Metabolite differences between lung and heart interstitial fluid in mice

Interstitial fluid was collected by gentle centrifugation of freshly excised lung and heart pieces from the same roughly 12-week-old C57BL/6J;129/SvJ hybrid mice. Polar metabolites were measured by HILIC LC-MS, and levels in lung fluid were compared with those in heart fluid.

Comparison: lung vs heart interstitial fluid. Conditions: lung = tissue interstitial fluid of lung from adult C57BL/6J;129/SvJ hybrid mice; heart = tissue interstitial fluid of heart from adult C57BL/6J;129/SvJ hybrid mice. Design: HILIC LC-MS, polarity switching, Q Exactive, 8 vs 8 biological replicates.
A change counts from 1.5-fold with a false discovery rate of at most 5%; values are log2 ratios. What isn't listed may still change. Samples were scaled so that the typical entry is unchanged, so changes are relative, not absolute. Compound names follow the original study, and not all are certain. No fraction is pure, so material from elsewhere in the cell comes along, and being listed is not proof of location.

Of 195 compounds tested, 58 were higher and 62 lower in “lung” than in “heart”.

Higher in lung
Glycerophosphocholine: +4.4; gamma-Glutamylglutamine: +3.9; gamma-Glutamylglutamic acid: +3.5; Glucuronic acid: +3.4; gamma-Glutamylglycine: +3.3; Ornithine: +3.3; Guanidinosuccinic acid: +3.2; N-Acetylhexosamine: +3.2.
gamma-Glutamylphenylalanine: +3.1; Glycerophosphoethanolamine: +2.8; 4-Hydroxyphenylpyruvic acid: +2.7; N-Acetylneuraminic acid: +2.7; beta-Citrylglutamic acid: +2.6; Glucose: +2.6; 4-Hydroxyproline: +2.3; N-Acetylarginine: +2.2.
Uric acid: +2.2; N6-Acetyllysine: +2.0; epsilon-(gamma-Glutamyl)lysine: +1.9; Aminoadipic acid: +1.9; Kynurenine: +1.9; Homocysteine: +1.8; Hexanoylglutamine: +1.8; Ophthalmic acid: +1.8.
N-Acetylglutamic acid: +1.8; N-Acetylphenylalanine: +1.8; Cystathionine: +1.7; CMP: +1.7; Glycine: +1.6; Betaine: +1.5; 4-Guanidinobutanoic acid: +1.5; Phosphoenolpyruvic acid: +1.5.
N-Acetylglutamine: +1.5; Orotidine: +1.4; N-Acetylhistidine: +1.4; N-Acetylmethionine: +1.4; Kynurenic acid: +1.4; Glycerophosphoinositol: +1.4; gamma-Glutamylvaline: +1.4; Gluconic acid: +1.3.
Sarcosine: +1.3; 5-Aminovaleric acid: +1.2; Homocitrulline: +1.2; N-Carbamoylaspartic acid: +1.2; Hippuric acid: +1.2; Hexanoylglycine: +1.2; 2-Phosphoglyceric acid or 3-Phosphoglyceric acid: +1.1; Glutarylcarnitine: +1.1.
N6,N6,N6-Trimethyllysine: +1.0; Phosphoethanolamine: +1.0; Ureidopropionic acid: +1.0; Indole-3-lactic acid: +1.0; Pyroglutamic acid: +1.0; Choline: +0.9; N-Formylkynurenine: +0.9; Sedoheptulose 7-phosphate: +0.8.
N-Acetylserine: +0.8; Methionine sulfoxide: +0.8.

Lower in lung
CAR 16:1;OH: -5.8; Succinyladenosine: -5.0; Adenine: -4.8; Succinylcarnitine or Methylmalonylcarnitine: -4.4; Adenylosuccinic acid: -4.3; CAR 16:0;OH: -4.3; CAR 18:1;OH: -4.1; CAR 16:2: -4.0; CDP-choline: -3.8; CAR 16:2;OH: -3.7; Inosine: -3.7; IMP: -3.7; Pentose phosphate: -3.5; CAR 3:0;DC: -3.4; Guanosine: -3.3; Arginine: -3.3.
CAR 14:2: -3.2; CAR 18:2: -3.2; Pantothenic acid: -2.8; UDP: -2.7; Argininosuccinic acid: -2.6; FAD: -2.6; CAR 3:0: -2.5; Glutathione: -2.5; CDP-ethanolamine: -2.4; CAR 4:0;OH: -2.4; CAR 18:1: -2.4; CAR 14:1: -2.4; CAR 14:1;OH: -2.3; CAR 16:0: -2.2; CAR 14:0: -2.2; CAR 16:1: -2.2.
Cytidine: -2.2; Uridine: -2.2; CAR 18:0: -2.0; AMP: -2.0; ADP: -1.9; gamma-Glutamylproline: -1.8; Creatine: -1.6; CAR 5:0;OH: -1.6; Succinic acid: -1.5; Glutamine: -1.5; Nicotinamide: -1.4; Aspartic acid: -1.3; UDP-N-acetylglucosamine: -1.3; Adenosine: -1.3; Hypoxanthine: -1.3; Lactic acid: -1.2.
Taurine: -1.1; Carnosine: -1.1; 5'-Methylthioadenosine: -1.0; CAR 4:0: -1.0; Fumaric acid: -0.9; Hexosamine phosphate: -0.9; Homoarginine: -0.9; Asparagine: -0.9; Malic acid: -0.9; Alanine: -0.7; Citrulline: -0.7; Dihydroorotic acid: -0.7; GDP-fucose: -0.6; beta-Alanine: -0.6.

Lung fluid is richer in glycerophosphocholine, several gamma-glutamyl dipeptides and ornithine. Heart fluid carries more long-chain and hydroxylated acylcarnitines, purine nucleotides, succinyladenosine and arginine, which fits cardiac fatty acid oxidation but may partly come from cardiomyocyte leakage. The lung contains much blood, so plasma probably contributes to its fluid.